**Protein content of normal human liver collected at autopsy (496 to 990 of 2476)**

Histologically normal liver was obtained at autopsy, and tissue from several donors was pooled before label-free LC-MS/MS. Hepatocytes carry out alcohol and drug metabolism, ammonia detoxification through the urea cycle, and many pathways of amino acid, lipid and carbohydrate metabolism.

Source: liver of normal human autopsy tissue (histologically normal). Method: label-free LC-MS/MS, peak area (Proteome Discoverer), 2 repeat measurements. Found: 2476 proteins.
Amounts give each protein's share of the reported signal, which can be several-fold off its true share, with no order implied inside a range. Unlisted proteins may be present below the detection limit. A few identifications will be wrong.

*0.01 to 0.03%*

| gene | protein |
| --- | --- |
| AASS | Alpha-aminoadipic semialdehyde synthase, mitochondrial |
| ABCA1 | Phospholipid-transporting ATPase ABCA1 |
| ABHD14B | Putative protein-lysine deacylase ABHD14B |
| ACAD11 | Acyl-CoA dehydrogenase family member 11 |
| ACLY | ATP-citrate synthase |
| ACP1 | Low molecular weight phosphotyrosine protein phosphatase |
| ACSL6 | Long-chain-fatty-acid--CoA ligase 6 |
| ACSS3 | Acyl-CoA synthetase short-chain family member 3, mitochondrial |
| ACTN2 | Alpha-actinin-2 |
| ACTN3 | Alpha-actinin-3 |
| ACTR3 | Actin-related protein 3 |
| ADHFE1 | Hydroxyacid-oxoacid transhydrogenase, mitochondrial |
| ADK | Adenosine kinase |
| AGT | Angiotensinogen |
| AHNAK | Neuroblast differentiation-associated protein AHNAK |
| AHSG | Alpha-2-HS-glycoprotein |
| AKR1B10 | Aldo-keto reductase family 1 member B10 |
| AMDHD1 | Probable imidazolonepropionase |
| ANP32A | Acidic leucine-rich nuclear phosphoprotein 32 family member A |
| ANP32B | Acidic leucine-rich nuclear phosphoprotein 32 family member B |
| ANXA1 | Annexin A1 |
| ANXA7 | Annexin A7 |
| AOC3 | Amine oxidase [copper-containing] 3 |
| APEH | Acylamino-acid-releasing enzyme |
| APEX1 | DNA repair nuclease/redox regulator APEX1 |
| APOB | Apolipoprotein B-100 |
| APOC3 | Apolipoprotein C-III |
| APOD | Apolipoprotein D |
| APOE | Apolipoprotein E |
| APOH | Beta-2-glycoprotein 1 |
| APRT | Adenine phosphoribosyltransferase |
| ARF3 | ADP-ribosylation factor 3 |
| ARF4 | ADP-ribosylation factor 4 |
| ARF5 | ADP-ribosylation factor 5 |
| ARHGAP1 | Rho GTPase-activating protein 1 |
| ARHGDIB | Rho GDP-dissociation inhibitor 2 |
| ARL6IP1 | ADP-ribosylation factor-like protein 6-interacting protein 1 |
| ASPDH | Aspartate dehydrogenase domain-containing protein |
| ATP1A1 | Sodium/potassium-transporting ATPase subunit alpha-1 |
| ATP1A3 | Sodium/potassium-transporting ATPase subunit alpha-3 |
| ATP5MF | ATP synthase F(0) complex subunit f, mitochondrial |
| ATP5MG | ATP synthase F(0) complex subunit g, mitochondrial |
| BCAP31 | B-cell receptor-associated protein 31 |
| BDH2 | Dehydrogenase/reductase SDR family member 6 |
| BLVRB | Flavin reductase (NADPH) |
| BPHL | Serine hydrolase BPHL |
| C11orf54 | Ester hydrolase C11orf54 |
| CAND1 | Cullin-associated NEDD8-dissociated protein 1 |
| CAP1 | Adenylyl cyclase-associated protein 1 |
| CAPZA1 | F-actin-capping protein subunit alpha-1 |
| CAPZA2 | F-actin-capping protein subunit alpha-2 |
| CAPZB | F-actin-capping protein subunit beta |
| CCT2 | T-complex protein 1 subunit beta |
| CCT3 | T-complex protein 1 subunit gamma |
| CCT4 | T-complex protein 1 subunit delta |
| CCT6A | T-complex protein 1 subunit zeta |
| CCT7 | T-complex protein 1 subunit eta |
| CCT8 | T-complex protein 1 subunit theta |
| CD14 | Monocyte differentiation antigen CD14 |
| CDC42 | Cell division control protein 42 homolog |
| CDC5L | Cell division cycle 5-like protein |
| CERS2 | Ceramide synthase 2 |
| CFH | Complement factor H |
| CFL1 | Cofilin-1 |
| CFL2 | Cofilin-2 |
| CKAP4 | Cytoskeleton-associated protein 4 |
| CLIC1 | Chloride intracellular channel protein 1 |
| CLTCL1 | Clathrin heavy chain 2 |
| CLU | Clusterin |
| CLYBL | Citramalyl-CoA lyase, mitochondrial |
| CMPK1 | UMP-CMP kinase |
| CNPY2 | Protein canopy homolog 2 |
| COL6A1 | Collagen alpha-1(VI) chain |
| COL6A2 | Collagen alpha-2(VI) chain |
| COX5A | Cytochrome c oxidase subunit 5A, mitochondrial |
| COX5B | Cytochrome c oxidase subunit 5B, mitochondrial |
| COX6B1 | Cytochrome c oxidase subunit 6B1 |
| COX6C | Cytochrome c oxidase subunit 6C |
| CP | Ceruloplasmin |
| CPT1A | Carnitine O-palmitoyltransferase 1, liver isoform |
| CRAT | Carnitine O-acetyltransferase |
| CTSB | Cathepsin B |
| CTSZ | Cathepsin Z |
| CYB5R3 | NADH-cytochrome b5 reductase 3 |
| CYCS | Cytochrome c |
| CYP2C18 | Cytochrome P450 2C18 |
| DAD1 | Dolichyl-diphosphooligosaccharide--protein glycosyltransferase subunit DAD1 |
| DBI | Acyl-CoA-binding protein |
| DDOST | Dolichyl-diphosphooligosaccharide--protein glycosyltransferase 48 kDa subunit |
| DDX24 | ATP-dependent RNA helicase DDX24 |
| DEFA3 | Neutrophil defensin 3 |
| DENND2B | DENN domain-containing protein 2B |
| DHCR7 | 7-dehydrocholesterol reductase |
| DHRS1 | Dehydrogenase/reductase SDR family member 1 |
| DHRS4 | Dehydrogenase/reductase SDR family member 4 |
| DKC1 | H/ACA ribonucleoprotein complex subunit DKC1 |
| DLST | Dihydrolipoyllysine-residue succinyltransferase component of 2-oxoglutarate dehydrogenase complex, mitochondrial |
| DYNLL2 | Dynein light chain 2, cytoplasmic |
| EBP | 3-beta-hydroxysteroid-Delta(8),Delta(7)-isomerase |
| ECI1 | Enoyl-CoA delta isomerase 1, mitochondrial |
| EEF1B2 | Elongation factor 1-beta |
| EEF1D | Elongation factor 1-delta |
| EIF3A | Eukaryotic translation initiation factor 3 subunit A |
| EIF4A1 | Eukaryotic initiation factor 4A-I |
| EIF4A2 | Eukaryotic initiation factor 4A-II |
| EIF4A3 | Eukaryotic initiation factor 4A-III |
| EIF5A | Eukaryotic translation initiation factor 5A-1 |
| ENTPD5 | Nucleoside diphosphate phosphatase ENTPD5 |
| ERGIC1 | Endoplasmic reticulum-Golgi intermediate compartment protein 1 |
| ERLIN1 | Erlin-1 |
| ERLIN2 | Erlin-2 |
| ERP44 | Endoplasmic reticulum resident protein 44 |
| ETHE1 | Persulfide dioxygenase ETHE1, mitochondrial |
| EZR | Ezrin |
| FAH | Fumarylacetoacetase |
| FIS1 | Mitochondrial fission 1 protein |
| FLNB | Filamin-B |
| FMO5 | Flavin-containing monooxygenase 5 |
| FN1 | Fibronectin |
| GAA | Lysosomal alpha-glucosidase |
| GALK1 | Galactokinase |
| GALM | Galactose mutarotase |
| GATD3B | Glutamine amidotransferase-like class 1 domain-containing protein 3B, mitochondrial |
| GBE1 | 1,4-alpha-glucan-branching enzyme |
| GC | Vitamin D-binding protein |
| GCDH | Glutaryl-CoA dehydrogenase, mitochondrial |
| GCSH | Glycine cleavage system H protein, mitochondrial |
| GDA | Guanine deaminase |
| GDI1 | Rab GDP dissociation inhibitor alpha |
| GGACT | Gamma-glutamylaminecyclotransferase |
| GGT5 | Glutathione hydrolase 5 proenzyme |
| GK2 | Glycerol kinase 2 |
| GLOD4 | Glyoxalase domain-containing protein 4 |
| GLRX | Glutaredoxin-1 |
| GLYATL1 | Glycine N-acyltransferase-like protein 1 |
| GNA12 | Guanine nucleotide-binding protein subunit alpha-12 |
| GNA13 | Guanine nucleotide-binding protein subunit alpha-13 |
| GNAI1 | Guanine nucleotide-binding protein G(i) subunit alpha-1 |
| GNAI2 | Guanine nucleotide-binding protein G(i) subunit alpha-2 |
| GNAI3 | Guanine nucleotide-binding protein G(i) subunit alpha-3 |
| GNAL | Guanine nucleotide-binding protein G(olf) subunit alpha |
| GNAO1 | Guanine nucleotide-binding protein G(o) subunit alpha |
| GNAS | Guanine nucleotide-binding protein G(s) subunit alpha isoforms XLas |
| GNAT2 | Guanine nucleotide-binding protein G(t) subunit alpha-2 |
| GNB1 | Guanine nucleotide-binding protein G(I)/G(S)/G(T) subunit beta-1 |
| GNB2 | Guanine nucleotide-binding protein G(I)/G(S)/G(T) subunit beta-2 |
| GNB4 | Guanine nucleotide-binding protein subunit beta-4 |
| GNPNAT1 | Glucosamine 6-phosphate N-acetyltransferase |
| GSN | Gelsolin |
| GSR | Glutathione reductase, mitochondrial |
| GTF3C1 | General transcription factor 3C polypeptide 1 |
| GYS1 | Glycogen [starch] synthase, muscle |
| H1-0 | Histone H1.0 |
| H2BC19P | Putative histone H2B type 2-D |
| H6PD | GDH/6PGL endoplasmic bifunctional protein |
| HAAO | 3-hydroxyanthranilate 3,4-dioxygenase |
| HAGH | Hydroxyacylglutathione hydrolase, mitochondrial |
| HEBP1 | Heme-binding protein 1 |
| HEBP2 | Heme-binding protein 2 |
| HIBADH | 3-hydroxyisobutyrate dehydrogenase, mitochondrial |
| HIBCH | 3-hydroxyisobutyryl-CoA hydrolase, mitochondrial |
| HLA-C | HLA class I histocompatibility antigen, C alpha chain |
| HNMT | Histamine N-methyltransferase |
| HNRNPAB | Heterogeneous nuclear ribonucleoprotein A/B |
| HNRNPC | Heterogeneous nuclear ribonucleoproteins C1/C2 |
| HNRNPDL | Heterogeneous nuclear ribonucleoprotein D-like |
| HNRNPF | Heterogeneous nuclear ribonucleoprotein F |
| HNRNPH1 | Heterogeneous nuclear ribonucleoprotein H |
| HNRNPH2 | Heterogeneous nuclear ribonucleoprotein H2 |
| HNRNPL | Heterogeneous nuclear ribonucleoprotein L |
| HNRNPM | Heterogeneous nuclear ribonucleoprotein M |
| HNRNPR | Heterogeneous nuclear ribonucleoprotein R |
| HPGD | 15-hydroxyprostaglandin dehydrogenase [NAD(+)] |
| HSD17B12 | Very-long-chain 3-oxoacyl-CoA reductase |
| HSD17B2 | 17-beta-hydroxysteroid dehydrogenase type 2 |
| HSD17B8 | (3R)-3-hydroxyacyl-CoA dehydrogenase |
| HSP90AB4P | Putative heat shock protein HSP 90-beta 4 |
| HYOU1 | Hypoxia up-regulated protein 1 |
| IDI1 | Isopentenyl-diphosphate Delta-isomerase 1 |
| IGHA2 | Immunoglobulin heavy constant alpha 2 |
| IGKV3-20 | Immunoglobulin kappa variable 3-20 |
| IGKV3D-20 | Immunoglobulin kappa variable 3D-20 |
| IGLC2 | Immunoglobulin lambda constant 2 |
| IGLL5 | Immunoglobulin lambda-like polypeptide 5 |
| IMMT | MICOS complex subunit MIC60 |
| IQGAP2 | Ras GTPase-activating-like protein IQGAP2 |
| ISOC2 | Isochorismatase domain-containing protein 2 |
| ITGB1 | Integrin beta-1 |
| KARS1 | Lysine--tRNA ligase |
| LAMP1 | Lysosome-associated membrane glycoprotein 1 |
| LCP1 | Plastin-2 |
| LDHD | Probable D-lactate dehydrogenase, mitochondrial |
| LMAN1 | Protein ERGIC-53 |
| LMAN2 | Vesicular integral-membrane protein VIP36 |
| LRRC59 | Leucine-rich repeat-containing protein 59 |
| LYPLA1 | Acyl-protein thioesterase 1 |
| MACROH2A1 | Core histone macro-H2A.1 |
| MACROH2A2 | Core histone macro-H2A.2 |
| MCCC2 | Methylcrotonoyl-CoA carboxylase beta chain, mitochondrial |
| MGLL | Monoglyceride lipase |
| MLEC | Malectin |
| MLYCD | Malonyl-CoA decarboxylase, mitochondrial |
| MMAB | Corrinoid adenosyltransferase MMAB |
| MSN | Moesin |
| MT1H | Metallothionein-1H |
| MTAP | S-methyl-5'-thioadenosine phosphorylase |
| MTHFS | 5-formyltetrahydrofolate cyclo-ligase |
| MYDGF | Myeloid-derived growth factor |
| MYH10 | Myosin-10 |
| MYL12A | Myosin regulatory light chain 12A |
| MYL9 | Myosin regulatory light polypeptide 9 |
| MYO1A | Unconventional myosin-Ia |
| NAMPT | Nicotinamide phosphoribosyltransferase |
| NAPRT | Nicotinate phosphoribosyltransferase |
| NAXE | NAD(P)H-hydrate epimerase |
| NCL | Nucleolin |
| NDUFA10 | NADH dehydrogenase [ubiquinone] 1 alpha subcomplex subunit 10, mitochondrial |
| NDUFA4 | Cytochrome c oxidase subunit NDUFA4 |
| NDUFA9 | NADH dehydrogenase [ubiquinone] 1 alpha subcomplex subunit 9, mitochondrial |
| NDUFS1 | NADH-ubiquinone oxidoreductase 75 kDa subunit, mitochondrial |
| NDUFS2 | NADH dehydrogenase [ubiquinone] iron-sulfur protein 2, mitochondrial |
| NDUFS3 | NADH dehydrogenase [ubiquinone] iron-sulfur protein 3, mitochondrial |
| NDUFV1 | NADH dehydrogenase [ubiquinone] flavoprotein 1, mitochondrial |
| NME1 | Nucleoside diphosphate kinase A |
| NME2 | Nucleoside diphosphate kinase B |
| NME2P1 | Putative nucleoside diphosphate kinase |
| NUCB1 | Nucleobindin-1 |
| NUDT5 | ADP-sugar pyrophosphatase |
| PABPC1 | Polyadenylate-binding protein 1 |
| PABPC1L2A | Polyadenylate-binding protein 1-like 2 |
| PABPC4 | Polyadenylate-binding protein 4 |
| PAFAH1B2 | Platelet-activating factor acetylhydrolase IB subunit alpha2 |
| PAICS | Bifunctional phosphoribosylaminoimidazole carboxylase/phosphoribosylaminoimidazole succinocarboxamide synthetase |
| PCBD1 | Pterin-4-alpha-carbinolamine dehydratase |
| PCBP2 | Poly(rC)-binding protein 2 |
| PCBP3 | Poly(rC)-binding protein 3 |
| PCCA | Propionyl-CoA carboxylase alpha chain, mitochondrial |
| PCYOX1 | Prenylcysteine oxidase 1 |
| PDIA5 | Protein disulfide-isomerase A5 |
| PDXK | Pyridoxal kinase |
| PECR | Peroxisomal trans-2-enoyl-CoA reductase |
| PFKL | ATP-dependent 6-phosphofructokinase, liver type |
| PGLS | 6-phosphogluconolactonase |
| PGM2 | Phosphopentomutase |
| PGRMC2 | Membrane-associated progesterone receptor component 2 |
| PLEC | Plectin |
| PLS3 | Plastin-3 |
| PNPO | Pyridoxine-5'-phosphate oxidase |
| POLD1 | DNA polymerase delta catalytic subunit |
| PPA1 | Inorganic pyrophosphatase |
| PPA2 | Inorganic pyrophosphatase 2, mitochondrial |
| PRELP | Prolargin |
| PRXL2A | Peroxiredoxin-like 2A |
| PSAP | Prosaposin |
| PSAT1 | Phosphoserine aminotransferase |
| PSMA1 | Proteasome subunit alpha type-1 |
| PSMA2 | Proteasome subunit alpha type-2 |
| PSMA4 | Proteasome subunit alpha type-4 |
| PSMA6 | Proteasome subunit alpha type-6 |
| PSMB2 | Proteasome subunit beta type-2 |
| PSMB3 | Proteasome subunit beta type-3 |
| PSMB6 | Proteasome subunit beta type-6 |
| PSMC6 | 26S proteasome regulatory subunit 10B |
| PSMD11 | 26S proteasome non-ATPase regulatory subunit 11 |
| PSMD2 | 26S proteasome non-ATPase regulatory subunit 2 |
| PSMD3 | 26S proteasome non-ATPase regulatory subunit 3 |
| PTBP1 | Polypyrimidine tract-binding protein 1 |
| PZP | Pregnancy zone protein |
| QPRT | Nicotinate-nucleotide pyrophosphorylase [carboxylating] |
| RAB10 | Ras-related protein Rab-10 |
| RAB1A | Ras-related protein Rab-1A |
| RAB2A | Ras-related protein Rab-2A |
| RAB2B | Ras-related protein Rab-2B |
| RAB33B | Ras-related protein Rab-33B |
| RAB39B | Ras-related protein Rab-39B |
| RAB3A | Ras-related protein Rab-3A |
| RAB3C | Ras-related protein Rab-3C |
| RAB3D | Ras-related protein Rab-3D |
| RAB7A | Ras-related protein Rab-7a |
| RAB8A | Ras-related protein Rab-8A |
| RAB8B | Ras-related protein Rab-8B |
| RAC1 | Ras-related C3 botulinum toxin substrate 1 |
| RAC2 | Ras-related C3 botulinum toxin substrate 2 |
| RAC3 | Ras-related C3 botulinum toxin substrate 3 |
| RAD23B | UV excision repair protein RAD23 homolog B |
| RAN | GTP-binding nuclear protein Ran |
| RAP1A | Ras-related protein Rap-1A |
| RAP1B | Ras-related protein Rap-1b |
| RAP1BL | Ras-related protein Rap-1b-like protein |
| RDX | Radixin |
| RER1 | Protein RER1 |
| RGN | Regucalcin |
| RHOG | Rho-related GTP-binding protein RhoG |
| RHOQ | Rho-related GTP-binding protein RhoQ |
| RNH1 | Ribonuclease inhibitor |
| RPL10A | Large ribosomal subunit protein uL1 |
| RPL13 | Large ribosomal subunit protein eL13 |
| RPL13A | Large ribosomal subunit protein uL13 |
| RPL14 | Large ribosomal subunit protein eL14 |
| RPL17 | Large ribosomal subunit protein uL22 |
| RPL19 | Large ribosomal subunit protein eL19 |
| RPL21 | Large ribosomal subunit protein eL21 |
| RPL24 | Large ribosomal subunit protein eL24 |
| RPL30 | Large ribosomal subunit protein eL30 |
| RPL31 | Large ribosomal subunit protein eL31 |
| RPL35 | Large ribosomal subunit protein uL29 |
| RPL4 | Large ribosomal subunit protein uL4 |
| RPL5 | Large ribosomal subunit protein uL18 |
| RPS11 | Small ribosomal subunit protein uS17 |
| RPS12 | Small ribosomal subunit protein eS12 |
| RPS13 | Small ribosomal subunit protein uS15 |
| RPS14 | Small ribosomal subunit protein uS11 |
| RPS18 | Small ribosomal subunit protein uS13 |
| RPS19 | Small ribosomal subunit protein eS19 |
| RPS25 | Small ribosomal subunit protein eS25 |
| RPS27A | Ubiquitin-ribosomal protein eS31 fusion protein |
| RPS28 | Small ribosomal subunit protein eS28 |
| RPS3A | Small ribosomal subunit protein eS1 |
| RPS4X | Small ribosomal subunit protein eS4, X isoform |
| RPS4Y1 | Small ribosomal subunit protein eS4, Y isoform 1 |
| RPS6 | Small ribosomal subunit protein eS6 |
| RPS7 | Small ribosomal subunit protein eS7 |
| RPS9 | Small ribosomal subunit protein uS4 |
| RTN4 | Reticulon-4 |
| SAR1A | Small COPII coat GTPase SAR1A |
| SARDH | Sarcosine dehydrogenase, mitochondrial |
| SEC23A | Protein transport protein Sec23A |
| SEC61A1 | Protein transport protein Sec61 subunit alpha isoform 1 |
| SEPHS2 | Selenide, water dikinase 2 |
| SEPTIN2 | Septin-2 |
| SEPTIN7 | Septin-7 |
| SET | Protein SET |
| SLC25A11 | Mitochondrial 2-oxoglutarate/malate carrier protein |
| SLC27A2 | Long-chain fatty acid transport protein 2 |
| SLC2A2 | Solute carrier family 2, facilitated glucose transporter member 2 |
| SND1 | Staphylococcal nuclease domain-containing protein 1 |
| SPON1 | Spondin-1 |
| SPR | Sepiapterin reductase |
| SPRYD4 | SPRY domain-containing protein 4 |
| SPTBN1 | Spectrin beta chain, non-erythrocytic 1 |
| SRSF3 | Serine/arginine-rich splicing factor 3 |
| SSR1 | Translocon-associated protein subunit alpha |
| SSR4 | Translocon-associated protein subunit delta |
| STEAP3 | Metalloreductase STEAP3 |
| STOM | Stomatin |
| STOML2 | Stomatin-like protein 2, mitochondrial |
| SUCLG1 | Succinate--CoA ligase [ADP/GDP-forming] subunit alpha, mitochondrial |
| SULT1A3 | Sulfotransferase 1A3 |
| SUMF2 | Inactive C-alpha-formylglycine-generating enzyme 2 |
| SYNCRIP | Heterogeneous nuclear ribonucleoprotein Q |
| TBCA | Tubulin-specific chaperone A |
| TCP1 | T-complex protein 1 subunit alpha |
| TFB1M | Dimethyladenosine transferase 1, mitochondrial |
| TIMM8A | Mitochondrial import inner membrane translocase subunit Tim8 A |
| TLN1 | Talin-1 |
| TTC38 | Tetratricopeptide repeat protein 38 |
| UBA1 | Ubiquitin-like modifier-activating enzyme 1 |
| UBE2D2 | Ubiquitin-conjugating enzyme E2 D2 |
| UBE2D3 | Ubiquitin-conjugating enzyme E2 D3 |
| UBE2L5 | Ubiquitin-conjugating enzyme E2 L5 |
| UBE2N | Ubiquitin-conjugating enzyme E2 N |
| UBE2V1 | Ubiquitin-conjugating enzyme E2 variant 1 |
| UBE2V2 | Ubiquitin-conjugating enzyme E2 variant 2 |
| UGT1A1 | UDP-glucuronosyltransferase 1A1 |
| UGT1A6 | UDP-glucuronosyltransferase 1A6 |
| UGT2B10 | UDP-glucuronosyltransferase 2B10 |
| UGT2B17 | UDP-glucuronosyltransferase 2B17 |
| UQCR10 | Cytochrome b-c1 complex subunit 9 |
| UQCRFS1 | Cytochrome b-c1 complex subunit Rieske, mitochondrial |
| UQCRFS1P1 | Putative cytochrome b-c1 complex subunit Rieske-like protein 1 |
| UQCRQ | Cytochrome b-c1 complex subunit 8 |
| UROC1 | Urocanate hydratase |
| VAT1 | Synaptic vesicle membrane protein VAT-1 homolog |
| VCL | Vinculin |
| VDAC3 | Non-selective voltage-gated ion channel VDAC3 |
| VTN | Vitronectin |
| WARS1 | Tryptophan--tRNA ligase, cytoplasmic |
| WDR1 | WD repeat-containing protein 1 |
| XPNPEP3 | Xaa-Pro aminopeptidase 3 |

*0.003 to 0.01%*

| gene name | name |
| --- | --- |
| A1BG | Alpha-1B-glycoprotein |
| AARS1 | Alanine--tRNA ligase, cytoplasmic |
| ABHD10 | Palmitoyl-protein thioesterase ABHD10, mitochondrial |
| ACACB | Acetyl-CoA carboxylase 2 |
| ACTR2 | Actin-related protein 2 |
| ADI1 | Acireductone dioxygenase |
| AKR1B15 | Aldo-keto reductase family 1 member B15 |
| AP2A2 | AP-2 complex subunit alpha-2 |
| API5 | Apoptosis inhibitor 5 |
| APOA4 | Apolipoprotein A-IV |
| ARL6IP5 | PRA1 family protein 3 |
| ARPC2 | Actin-related protein 2/3 complex subunit 2 |
| ARPC4 | Actin-related protein 2/3 complex subunit 4 |
| ASGR1 | Asialoglycoprotein receptor 1 |
| ATIC | Bifunctional purine biosynthesis protein ATIC |
| ATP1A2 | Sodium/potassium-transporting ATPase subunit alpha-2 |
| ATP2A2 | Sarcoplasmic/endoplasmic reticulum calcium ATPase 2 |
| ATP5PF | ATP synthase peripheral stalk subunit F6, mitochondrial |
| BGN | Biglycan |
| BPNT1 | 3'(2'),5'-bisphosphate nucleotidase 1 |
| BTF3 | Transcription factor BTF3 |
| C1QBP | Complement component 1 Q subcomponent-binding protein, mitochondrial |
| C8orf82 | UPF0598 protein C8orf82 |
| CAPN1 | Calpain-1 catalytic subunit |
| CAPNS1 | Calpain small subunit 1 |
| CBR4 | 3-oxoacyl-[acyl-carrier-protein] reductase |
| CCT5 | T-complex protein 1 subunit epsilon |
| CFB | Complement factor B |
| CISD2 | CDGSH iron-sulfur domain-containing protein 2 |
| COL14A1 | Collagen alpha-1(XIV) chain |
| COL18A1 | Collagen alpha-1(XVIII) chain |
| COPG1 | Coatomer subunit gamma-1 |
| COQ9 | Ubiquinone biosynthesis protein COQ9, mitochondrial |
| CPNE3 | Copine-3 |
| CS | Citrate synthase, mitochondrial |
| DAO | D-amino-acid oxidase |
| DDAH1 | N(G),N(G)-dimethylarginine dimethylaminohydrolase 1 |
| DDB1 | DNA damage-binding protein 1 |
| DHCR24 | Delta(24)-sterol reductase |
| DHRS7 | Dehydrogenase/reductase SDR family member 7 |
| DNPH1 | 5-hydroxymethyl-dUMP N-hydrolase |
| DPM3 | Dolichol-phosphate mannosyltransferase subunit 3 |
| DYNC1H1 | Cytoplasmic dynein 1 heavy chain 1 |
| DYNLL1 | Dynein light chain 1, cytoplasmic |
| FECH | Ferrochelatase, mitochondrial |
| FERMT2 | Fermitin family homolog 2 |
| FKBP2 | Peptidyl-prolyl cis-trans isomerase FKBP2 |
| FKBP3 | Peptidyl-prolyl cis-trans isomerase FKBP3 |
| FLNC | Filamin-C |
| GGH | Gamma-glutamyl hydrolase |
| GLB1 | Beta-galactosidase |
| GLUL | Glutamine synthetase |
| GPX1 | Glutathione peroxidase 1 |
| GSS | Glutathione synthetase |
| GSTZ1 | Maleylacetoacetate isomerase |
| GYS2 | Glycogen [starch] synthase, liver |
| HDLBP | Vigilin |
| HMGB1 | High mobility group protein B1 |
| HNRNPA3 | Heterogeneous nuclear ribonucleoprotein A3 |
| IGHM | Immunoglobulin heavy constant mu |
| ILF2 | Interleukin enhancer-binding factor 2 |
| ILVBL | 2-hydroxyacyl-CoA lyase 2 |
| IQGAP1 | Ras GTPase-activating-like protein IQGAP1 |
| ISOC1 | Isochorismatase domain-containing protein 1 |
| L2HGDH | L-2-hydroxyglutarate dehydrogenase, mitochondrial |
| LACTB2 | Endoribonuclease LACTB2 |
| LASP1 | LIM and SH3 domain protein 1 |
| LDHAL6B | L-lactate dehydrogenase A-like 6B |
| LTA4H | Leukotriene A-4 hydrolase |
| NAPA | Alpha-soluble NSF attachment protein |
| NDUFA5 | NADH dehydrogenase [ubiquinone] 1 alpha subcomplex subunit 5 |
| NDUFS6 | NADH dehydrogenase [ubiquinone] iron-sulfur protein 6, mitochondrial |
| PCK1 | Phosphoenolpyruvate carboxykinase, cytosolic [GTP] |
| PCYT2 | Ethanolamine-phosphate cytidylyltransferase |
| PDHB | Pyruvate dehydrogenase E1 component subunit beta, mitochondrial |
| PHYH | Phytanoyl-CoA dioxygenase, peroxisomal |
| PNP | Purine nucleoside phosphorylase |
| POFUT1 | GDP-fucose protein O-fucosyltransferase 1 |
| PPP2CB | Serine/threonine-protein phosphatase 2A catalytic subunit beta isoform |
| PRPSAP1 | Phosphoribosyl pyrophosphate synthase-associated protein 1 |
| PSMA3 | Proteasome subunit alpha type-3 |
| PSMB1 | Proteasome subunit beta type-1 |
| PSMB10 | Proteasome subunit beta type-10 |
| PSMB8 | Proteasome subunit beta type-8 |
| PSMC5 | 26S proteasome regulatory subunit 8 |
| PSMD4 | 26S proteasome non-ATPase regulatory subunit 4 |
| RAB11B | Ras-related protein Rab-11B |
| RAB5A | Ras-related protein Rab-5A |
| RC3H2 | Roquin-2 |
| RCN1 | Reticulocalbin-1 |
| RNPEP | Aminopeptidase B |
| RPL34 | Large ribosomal subunit protein eL34 |
| RPL9 | Large ribosomal subunit protein uL6 |
| RPS15A | Small ribosomal subunit protein uS8 |
| RPS21 | Small ribosomal subunit protein eS21 |
| RPS26 | Small ribosomal subunit protein eS26 |
| S100A11 | Protein S100-A11 |
| SCO1 | Protein SCO1 homolog, mitochondrial |
| SEC13 | Protein SEC13 homolog |
| SEC31A | Protein transport protein Sec31A |
| SERBP1 | SERPINE1 mRNA-binding protein 1 |
| SFPQ | Splicing factor, proline- and glutamine-rich |
| SLC25A42 | Mitochondrial coenzyme A transporter SLC25A42 |
| SORBS2 | Sorbin and SH3 domain-containing protein 2 |
| STARD10 | START domain-containing protein 10 |
| SYNE1 | Nesprin-1 |
| TMED7 | Transmembrane emp24 domain-containing protein 7 |
| TMED9 | Transmembrane emp24 domain-containing protein 9 |
| TOMM70 | Mitochondrial import receptor subunit TOM70 |
| TXNDC17 | Thioredoxin domain-containing protein 17 |
| TXNRD1 | Thioredoxin reductase 1, cytoplasmic |
| TYMP | Thymidine phosphorylase |
| UBE2L3 | Ubiquitin-conjugating enzyme E2 L3 |
| UFM1 | Ubiquitin-fold modifier 1 |
| UGGT1 | UDP-glucose:glycoprotein glucosyltransferase 1 |
| XRCC5 | X-ray repair cross-complementing protein 5 |